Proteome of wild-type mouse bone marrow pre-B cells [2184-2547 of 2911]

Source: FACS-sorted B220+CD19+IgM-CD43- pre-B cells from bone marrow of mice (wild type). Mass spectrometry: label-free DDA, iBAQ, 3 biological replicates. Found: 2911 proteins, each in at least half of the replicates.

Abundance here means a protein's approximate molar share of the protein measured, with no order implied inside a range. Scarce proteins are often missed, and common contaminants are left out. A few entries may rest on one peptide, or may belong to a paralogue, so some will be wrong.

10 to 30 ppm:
ATP-binding cassette sub-family F member 3 (Abcf3)
BRCA1-A complex subunit Abraxas 1 (Abraxas1)
Arf-GAP with coiled-coil, ANK repeat and PH domain-containing protein 2 (Acap2)
Adrenocortical dysplasia protein (Acd)
Acyl-coenzyme A thioesterase 8 (Acot8)
Long-chain-fatty-acid--CoA ligase 4 (Acsl4)
Adhesion G protein-coupled receptor E5 (Adgre5)
Aftiphilin (Aftph)
Protein argonaute-2 (Ago2)
Alkyldihydroxyacetonephosphate synthase, peroxisomal (Agps)
Delta-1-pyrroline-5-carboxylate synthase (Aldh18a1)
Aldehyde dehydrogenase family 3 member A2 (Aldh3a2)
Anaphase-promoting complex subunit 5 (Anapc5)
Ankyrin repeat domain-containing protein 17 (Ankrd17)
Annexin A4 (Anxa4)
AP-1 complex subunit gamma-like 2 (Ap1g2)
AP-2 complex subunit alpha-1 (Ap2a1)
AP-2 complex subunit mu (Ap2m1)
Adipocyte plasma membrane-associated protein (Apmap)
Rho GTPase-activating protein 30 (Arhgap30)
Rho guanine nucleotide exchange factor 7 (Arhgef7)
AT-rich interactive domain-containing protein 4A (Arid4a)
AT-rich interactive domain-containing protein 4B (Arid4b)
E3 ubiquitin-protein ligase ARIH2 (Arih2)
ATPase family AAA domain-containing protein 3A (Atad3a)
Arginyl-tRNA--protein transferase 1 (Ate1)
Cysteine protease ATG4B (Atg4b)
Atlastin-2 (Atl2)
Ataxin-10 (Atxn10)
Branched-chain-amino-acid aminotransferase, cytosolic (Bcat1)
D-beta-hydroxybutyrate dehydrogenase, mitochondrial (Bdh1)
Baculoviral IAP repeat-containing protein 5 (Birc5)
Tyrosine-protein kinase Blk (Blk)
Bromodomain-containing protein 9 (Brd9)
BUD13 homolog (Bud13)
Cysteine--tRNA ligase, cytoplasmic (Cars1)
Vacuolar fusion protein CCZ1 homolog (Ccz1)
SLAM family member 5 (Cd84)
Cyclin-dependent kinase 2 (Cdk2/Cdk3)
Chromatin remodeling regulator CECR2 (Cecr2)
Cilia- and flagella-associated protein 36 (Cfap36)
Chromatin assembly factor 1 subunit A (Chaf1a)
MICOS complex subunit Mic25 (Chchd6)
Chromodomain-helicase-DNA-binding protein 1 (Chd1)
Cytosolic iron-sulfur assembly component 2A (Ciao2a)
Protein CIP2A (Cip2a)
CAP-Gly domain-containing linker protein 1 (Clip1)
Cap-specific mRNA (nucleoside-2'-O-)-methyltransferase 1 (Cmtr1)
CCR4-NOT transcription complex subunit 11 (Cnot11)
Conserved oligomeric Golgi complex subunit 3 (Cog3)
COMM domain-containing protein 10 (Commd10)
COMM domain-containing protein 2 (Commd2)
COMM domain-containing protein 8 (Commd8)
COP9 signalosome complex subunit 7a (Cops7a)
Ubiquinone biosynthesis protein COQ9, mitochondrial (Coq9)
Carnitine O-palmitoyltransferase 1, muscle isoform (Cpt1b)
Death domain-containing protein CRADD (Cradd)
Adapter molecule crk (Crk)
Peroxisomal carnitine O-octanoyltransferase (Crot)
Cytoplasmic tRNA 2-thiolation protein 2 (Ctu2)
Cullin-2 (Cul2)
Lipoamide acyltransferase component of branched-chain alpha-keto acid dehydrogenase complex, mitochondrial (Dbt)
Differentially expressed in FDCP 6 (Def6)
Deoxyribose-phosphate aldolase (Dera)
Disco-interacting protein 2 homolog B (Dip2b)
DnaJ homolog subfamily C member 11 (Dnajc11)
Dipeptidyl peptidase 9 (Dpp9)
Developmentally-regulated GTP-binding protein 2 (Drg2)
Translation initiation factor eIF2B subunit beta (Eif2b2)
ER membrane protein complex subunit 2 (Emc2)
Echinoderm microtubule-associated protein-like 2 (Eml2)
Coagulation factor XIII A chain (F13a1)
F-box only protein 22 (Fbxo22)
Farnesyl pyrophosphate synthase (Fdps)
Formin-binding protein 4 (Fnbp4)
Protein FRA10AC1 homolog (Fra10ac1)
Alpha-ketoglutarate-dependent dioxygenase FTO (Fto)
RNA-binding protein FXR2 (Fxr2)
Gem-associated protein 2 (Gemin2)
Elongation factor G, mitochondrial (Gfm1)
ADP-ribosylation factor-binding protein GGA3 (Gga3)
GRB10-interacting GYF protein 2 (Gigyf2)
Guanine nucleotide-binding protein-like 3 (Gnl3)
Golgin subfamily A member 3 (Golga3)
Golgi phosphoprotein 3 (Golph3)
Golgi-associated PDZ and coiled-coil motif-containing protein (Gopc)
G patch domain-containing protein 11 (Gpatch11)
G patch domain-containing protein 8 (Gpatch8)
G-patch domain and KOW motifs-containing protein (Gpkow)
Glutamate-rich WD repeat-containing protein 1 (Grwd1)
General transcription factor II-I (Gtf2i)
General transcription factor 3C polypeptide 4 (Gtf3c4)
HBS1-like protein (Hbs1l)
Tyrosine-protein kinase HCK (Hck)
Adenosine 5'-monophosphoramidase HINT2 (Hint2)
Protein Hook homolog 3 (Hook3)
Hydroxysteroid dehydrogenase-like protein 2 (Hsdl2)
E3 ubiquitin-protein ligase HUWE1 (Huwe1)
Isoamyl acetate-hydrolyzing esterase 1 homolog (Iah1)
Scaffold protein ILK (Ilk)
Inositol polyphosphate 1-phosphatase (Inpp1)
Integrator complex subunit 13 (IntS13)
Integrator complex subunit 9 (Ints9)
Importin-11 (Ipo11)
Ras GTPase-activating-like protein IQGAP2 (Iqgap2)
IST1 homolog (Ist1)
Janus kinase and microtubule-interacting protein 1 (Jakmip1)
Junction plakoglobin (Jup)
Kinesin-like protein KIF15 (Kif15)
Chromosome-associated kinesin KIF4 (Kif4)
Lysosome-associated membrane glycoprotein 1 (Lamp1)
Ribosomal biogenesis protein LAS1L (Las1l)
T-lymphocyte surface antigen Ly-9 (Ly9)
Methionine aminopeptidase 1 (Metap1)
Mesoderm induction early response protein 1 (Mier1)
CDK-activating kinase assembly factor MAT1 (Mnat1)
U3 small nucleolar ribonucleoprotein protein MPP10 (Mphosph10)
Mannose-6-phosphate isomerase (Mpi)
Small ribosomal subunit protein mS22 (Mrps22)
Small ribosomal subunit protein mS27 (Mrps27)
Protein LYRIC (Mtdh)
Mitochondrial fission regulator 1-like (Mtfr1l)
Myosin-4 (Myh4)
Condensin-2 complex subunit H2 (Ncaph2)
Nuclear receptor coactivator 3 (Ncoa3)
Protein NEDD1 (Nedd1)
Serine/threonine-protein kinase Nek9 (Nek9)
Nuclear factor NF-kappa-B p100 subunit (Nfkb2)
Nipped-B-like protein (Nipbl)
Nischarin (Nisch)
Glucocorticoid receptor (Nr3c1)
E3 SUMO-protein ligase NSE2 (Nsmce2)
NEDD8 ultimate buster 1 (Nub1)
ADP-ribose pyrophosphatase, mitochondrial (Nudt9)
FMR1-interacting protein NUFIP2 (Nufip2)
Oxysterol-binding protein 1 (Osbp)
Ubiquitin thioesterase OTUB2 (Otub2)
Protein kinase C and casein kinase substrate in neurons protein 1 (Pacsin1)
Phosphoprotein associated with glycosphingolipid-enriched microdomains 1 (Pag1)
PALM2-AKAP2 fusion protein (Pakap)
Paralemmin-1 (Palm)
4'-phosphopantetheine phosphatase (Pank4)
Programmed cell death protein 2 (Pdcd2)
p53 and DNA damage-regulated protein 1 (Pdrg1)
Period circadian protein homolog 2 (Per2)
Peroxisomal membrane protein PEX14 (Pex14)
Phosphatidylinositol 3-kinase catalytic subunit type 3 (Pik3c3)
Phosphoinositide 3-kinase regulatory subunit 4 (Pik3r4)
PITH domain-containing protein 1 (Pithd1)
Polyribonucleotide nucleotidyltransferase 1, mitochondrial (Pnpt1)
DNA-directed RNA polymerases I and III subunit RPAC1 (Polr1c)
POU domain, class 2, transcription factor 2 (Pou2f2)
Protein phosphatase 1 regulatory subunit 21 (Ppp1r21)
Exopolyphosphatase PRUNE1 (Prune1)
Phosphoserine phosphatase (Psph)
Ras-related protein Rab-24 (Rab24)
Ras-related protein Rab-5A (Rab5a)
Ras-related protein Rab-8B (Rab8b)
Cell cycle checkpoint control protein RAD9A (Rad9a)
RAS guanyl-releasing protein 2 (Rasgrp2)
Ras association domain-containing protein 4 (Rassf4)
RNA-binding protein 34 (Rbm34)
Transcription factor p65 (Rela)
Replication factor C subunit 1 (Rfc1)
Raftlin (Rftn1)
Serine/threonine-protein kinase RIO1 (Riok1)
E3 ubiquitin-protein ligase RNF114 (Rnf114)
Rho-associated protein kinase 2 (Rock2)
RNA polymerase II-associated protein 3 (Rpap3)
Ribonuclease P protein subunit p30 (Rpp30)
Regulation of nuclear pre-mRNA domain-containing protein 2 (Rprd2)
Ras-related protein R-Ras2 (Rras2)
Reticulon-4 (Rtn4)
Protein SAAL1 (Saal1)
Spindle assembly abnormal protein 6 homolog (Sass6)
SR-related and CTD-associated factor 8 (Scaf8)
Syntenin-1 (Sdcbp)
Splicing regulator SDE2 (Sde2)
Mitochondrial dicarboxylate carrier (Slc25a10)
Nonsense-mediated mRNA decay factor SMG9 (Smg9)
Sp110 nuclear body protein (Sp110)
Signal recognition particle subunit SRP68 (Srp68)
Striatin-3 (Strn3)
Inactive C-alpha-formylglycine-generating enzyme 2 (Sumf2)
Synergin gamma (Synrg)
Transforming acidic coiled-coil-containing protein 1 (Tacc1)
Transforming acidic coiled-coil-containing protein 3 (Tacc3)
Transcription initiation factor TFIID subunit 5 (Taf5)
Transcription initiation factor TFIID subunit 7 (Taf7)
Serine/threonine-protein kinase TAO3 (Taok3)
TBC1 domain family member 17 (Tbc1d17)
TBC1 domain family member 5 (Tbc1d5)
Serine/threonine-protein kinase TBK1 (Tbk1)
Transducin beta-like protein 3 (Tbl3)
Tyrosyl-DNA phosphodiesterase 1 (Tdp1)
THO complex subunit 2 (Thoc2)
THO complex subunit 5 homolog (Thoc5)
tRNA (guanine(6)-N(2))-methyltransferase THUMP3 (Thumpd3)
Mitochondrial import inner membrane translocase subunit TIM44 (Timm44)
Transportin-3 (Tnpo3)
Target of Myb1 membrane trafficking protein (Tom1)
EKC/KEOPS complex subunit Tp53rkb (Tp53rkb)
Thiamine pyrophosphokinase 1 (Tpk1)
TRAF3-interacting JNK-activating modulator (Traf3ip3)
tRNA (guanine(27)-N(2))-dimethyltransferase (Trmt1l)
Tetratricopeptide repeat protein 4 (Ttc4)
Alpha-tocopherol transfer protein-like (Ttpal)
Ubiquitin-protein ligase E3A (Ube3a)
Upstream-binding protein 1 (Ubp1)
E3 UFM1-protein ligase 1 (Ufl1)
Uroporphyrinogen decarboxylase (Urod)
Uroporphyrinogen-III synthase (Uros)
Ubiquitin carboxyl-terminal hydrolase 47 (Usp47)
Protein N-lysine methyltransferase METTL21D (Vcpkmt)
Vacuolar protein sorting-associated protein 26C (Vps26c)
Serine/threonine-protein kinase VRK1 (Vrk1)
von Willebrand factor A domain-containing protein 5A (Vwa5a)
Wings apart-like protein homolog (Wapl)
WASH complex subunit 2 (Washc2)
WD repeat-containing protein 18 (Wdr18)
pre-mRNA 3' end processing protein WDR33 (Wdr33)
WD repeat-containing protein 43 (Wdr43)
WD repeat-containing protein 44 (Wdr44)
WD repeat-containing protein 75 (Wdr75)
Serine/threonine-protein kinase WNK1 (Wnk1)
YLP motif-containing protein 1 (Ylpm1)
Protein yippee-like 5 (Ypel5)
YTH domain-containing protein 1 (Ythdc1)
Zinc finger CCCH domain-containing protein 13 (Zc3h13)
Centromere/kinetochore protein zw10 homolog (Zw10)

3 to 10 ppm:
Activity-dependent neuroprotector homeobox protein (Adnp)
Delta-1-pyrroline-5-carboxylate dehydrogenase, mitochondrial (Aldh4a1)
Anaphase-promoting complex subunit 1 (Anapc1)
Ankyrin repeat and LEM domain-containing protein 2 (Ankle2)
AP-1 complex subunit sigma-1A (Ap1s1)
AP-3 complex subunit beta-1 (Ap3b1)
Apoptotic protease-activating factor 1 (Apaf1)
Rho GTPase-activating protein 27 (Arhgap27)
Rho guanine nucleotide exchange factor 18 (Arhgef18)
ADP-ribosylation factor-like protein 2-binding protein (Arl2bp)
Asparagine synthetase [glutamine-hydrolyzing] (Asns)
Atlastin-3 (Atl3)
Dual E2 ubiquitin-conjugating enzyme/E3 ubiquitin-protein ligase BIRC6 (Birc6)
UPF0696 protein C11orf68 homolog (Bles03)
CDK2-associated and cullin domain-containing protein 1 (Cacul1)
CASP8-associated protein 2 (Casp8ap2)
Coiled-coil domain-containing protein 22 (Ccdc22)
Coiled-coil domain-containing protein 43 (Ccdc43)
Coiled-coil domain-containing protein 6 (Ccdc6)
Cyclin-dependent kinase 13 (Cdk13)
Cyclin-dependent kinase inhibitor 1B (Cdkn1b)
Cofilin-2 (Cfl2)
Protein CLEC16A (Clec16a)
ATP-dependent clpX-like chaperone, mitochondrial (Clpx)
Coilin (Coil)
Procollagen galactosyltransferase 1 (Colgalt1)
Pre-mRNA-splicing factor CWC22 homolog (Cwc22)
Small ribosomal subunit protein mS29 (Dap3)
ATP-dependent RNA helicase DHX8 (Dhx8)
DIS3-like exonuclease 1 (Dis3l)
Dynein axonemal assembly factor 10 (Dnaaf10)
DnaJ homolog subfamily A member 3, mitochondrial (Dnaja3)
Dedicator of cytokinesis protein 10 (Dock10)
E3 ubiquitin-protein ligase DTX3L (Dtx3l)
Dual specificity tyrosine-phosphorylation-regulated kinase 1A (Dyrk1a)
Histone-lysine N-methyltransferase EHMT1 (Ehmt1)
Elongator complex protein 1 (Elp1)
Elongator complex protein 2 (Elp2)
Glutamyl aminopeptidase (Enpep)
Protein phosphatase EYA3 (Eya3)
Protein FAM53B (Fam53b)
N-acetylglucosamine-6-sulfatase (Gns)
Golgin subfamily A member 2 (Golga2)
Golgin subfamily A member 5 (Golga5)
G patch domain-containing protein 1 (Gpatch1)
Hepatocyte growth factor-regulated tyrosine kinase substrate (Hgs)
Very-long-chain 3-oxoacyl-CoA reductase (Hsd17b12)
2-hydroxyacyl-CoA lyase 2 (Ilvbl)
Inositol 1,4,5-trisphosphate-gated calcium channel ITPR3 (Itpr3)
Intersectin-2 (Itsn2)
Bifunctional arginine demethylase and lysyl-hydroxylase JMJD6 (Jmjd6)
Kinesin-like protein KIF11 (Kif11)
Kinesin-like protein KIF2C (Kif2c)
Kynurenine--oxoglutarate transaminase 3 (Kyat3)
La-related protein 1 (Larp1)
Leucine-rich repeat and calponin homology domain-containing protein 1 (Lrch1)
Mesencephalic astrocyte-derived neurotrophic factor (Manf)
Dual specificity mitogen-activated protein kinase kinase 4 (Map2k4)
Mitochondrial antiviral-signaling protein (Mavs)
Methylmalonyl-CoA mutase, mitochondrial (Mmut)
Small ribosomal subunit protein mS31 (Mrps31)
Small ribosomal subunit protein uS5m (Mrps5)
Ribosome-recycling factor, mitochondrial (Mrrf)
Metastasis-associated protein MTA3 (Mta3)
Phosphatidylinositol-3,5-bisphosphate 3-phosphatase MTMR3 (Mtmr3)
NADH-ubiquinone oxidoreductase chain 1 (Mtnd1)
Mitotic-spindle organizing protein 2 (Mzt2)
RNA cytidine acetyltransferase (Nat10)
Nuclear receptor corepressor 1 (Ncor1)
Nicastrin (Ncstn)
Negative elongation factor D (Nelfcd)
60S ribosome subunit biogenesis protein NIP7 homolog (Nip7)
Nucleolar protein 14 (Nop14)
Kinetochore-associated protein NSL1 homolog (Nsl1)
5'-nucleotidase domain-containing protein 1 (Nt5dc1)
Origin recognition complex subunit 3 (Orc3)
Oxysterol-binding protein-related protein 8 (Osbpl8)
OTU domain-containing protein 4 (Otud4)
Ubiquitin thioesterase otulin (Otulin)
Choline-phosphate cytidylyltransferase A (Pcyt1a/Pcyt1b)
2',5'-phosphodiesterase 12 (Pde12)
3-phosphoinositide-dependent protein kinase 1 (Pdpk1)
Phosphoacetylglucosamine mutase (Pgm3)
Phosphatase and actin regulator 4 (Phactr4)
Putative phospholipase B-like 2 (Plbd2)
Inactive phospholipase C-like protein 2 (Plcl2)
Pleckstrin homology domain-containing family O member 2 (Plekho2)
Protein O-glucosyltransferase 1 (Poglut1)
Serine/threonine-protein phosphatase 4 regulatory subunit 1 (Ppp4r1)
Serine/threonine-protein kinase D2 (Prkd2)
Pre-mRNA-processing factor 39 (Prpf39)
Protein PRRC2C (Prrc2c)
tRNA pseudouridine synthase Pus10 (Pus10)
Pseudouridylate synthase 7 homolog (Pus7)
Paxillin (Pxn)
Uncharacterized protein C1orf50 homolog (Q5EBG8)
Rab5 GDP/GTP exchange factor (Rabgef1)
RNA-binding protein 33 (Rbm33)
RalBP1-associated Eps domain-containing protein 1 (Reps1)
Chaperone Ric-8A (Ric8a)
RAB7A-interacting MON1-CCZ1 complex subunit 1 (Rimoc1)
Lysine-specific demethylase 9 (Rsbn1)
DNA-binding protein SATB1 (Satb1)
Sentrin-specific protease 3 (Senp3)
Serine protease inhibitor A3K (Serpina3k)
Splicing factor, suppressor of white-apricot homolog (Sfswap)
SHC SH2 domain-binding protein 1 (Shcbp1)
NAD-dependent protein deacetylase sirtuin-1 (Sirt1)
Sphingomyelin phosphodiesterase 4 (Smpd4)
Signal transducer and activator of transcription 5B (Stat5b)
Metalloreductase STEAP4 (Steap4)
SURP and G-patch domain-containing protein 1 (Sugp1)
TGF-beta-activated kinase 1 and MAP3K7-binding protein 1 (Tab1)
Tax1-binding protein 1 homolog (Tax1bp1)
Serine/threonine-protein kinase tousled-like 2 (Tlk2)
Target of EGR1 protein 1 (Toe1)
Torsin-1B (Tor1b)
TOX high mobility group box family member 4 (Tox4/Tox3/Tox)
TP53-binding protein 1 (Tp53bp1)
TraB domain-containing protein (Trabd)
Trafficking protein particle complex subunit 4 (Trappc4)
E3 ubiquitin-protein ligase TRIM33 (Trim33)
E3 ubiquitin-protein ligase TRIM65 (Trim65)
Cdc42-interacting protein 4 (Trip10)
E3 ubiquitin-protein ligase TRIP12 (Trip12)
E3 ubiquitin-protein ligase UBR4 (Ubr4)
Ubiquitin carboxyl-terminal hydrolase 10 (Usp10)
Spermatogenesis-defective protein 39 homolog (Vipas39)
Vacuolar protein sorting-associated protein 11 homolog (Vps11)
Vacuolar protein sorting-associated protein 16 homolog (Vps16)
WASH complex subunit 1 (Washc1)
WD repeat-containing protein 91 (Wdr91)
Zinc finger MYM-type protein 2 (Zmym2)
Zinc finger protein 638 (Znf638)